## PPP4R1 – Protein phosphatase 4 regulatory subunit 1, Chlorocebus sabaeus

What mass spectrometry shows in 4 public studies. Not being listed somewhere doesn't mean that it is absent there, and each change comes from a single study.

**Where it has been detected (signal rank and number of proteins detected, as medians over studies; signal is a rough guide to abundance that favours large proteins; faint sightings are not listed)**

  COS-7 cells; #2500 of 7900 (1 study)
  Vero E6 cells; #2600 of 5100 (2 studies, 1500 to 3700)
  Vero E6 cells (Chlorocebus sabaeus with Severe acute respiratory syndrome coronavirus 2); #2700 of 4400 (3 studies, 1500 to 3400)